== ASI3 (Probable ERAD-associated E3 ubiquitin-protein ligase ASI1) in Saccharomyces cerevisiae ==

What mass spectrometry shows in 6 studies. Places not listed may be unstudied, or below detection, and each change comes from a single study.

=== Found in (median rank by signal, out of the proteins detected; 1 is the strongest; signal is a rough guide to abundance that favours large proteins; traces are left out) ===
• cultured cells: #2600 of 4400 (3 studies, 2600 to 3800)

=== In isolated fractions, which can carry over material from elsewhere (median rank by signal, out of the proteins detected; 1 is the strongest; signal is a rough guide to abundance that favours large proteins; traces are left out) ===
• cultured cells, ER membranes, Elo3 immunoisolation: #480 of 2100 (1 study)
• cultured cells, 6,000 g pellet: #1000 of 4000 (1 study)

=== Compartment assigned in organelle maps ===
• nuclear envelope: yeast cells

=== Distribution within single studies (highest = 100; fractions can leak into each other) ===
• fractions of cultured cells: 6,000 g pellet 100, 3,000 g pellet 50, 1,000 g pellet 29, 12,000 g pellet 24

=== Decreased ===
• clarified lysate of Saccharomyces cerevisiae BY4742 cells from log-phase culture; desiccated and rehydrated soluble fraction vs total lysate: 2.3x (n=3)

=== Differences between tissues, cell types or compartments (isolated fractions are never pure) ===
• Saccharomyces cerevisiae cells expressing Elo3 bait grown in SCD complete medium; Elo3-isolated ER membranes vs whole cell lysate: 16x higher (n=3)
• Saccharomyces cerevisiae cells expressing Rtn1 bait grown in SCD complete medium; Rtn1-isolated ER membranes vs whole cell lysate: 8.1x higher (n=3)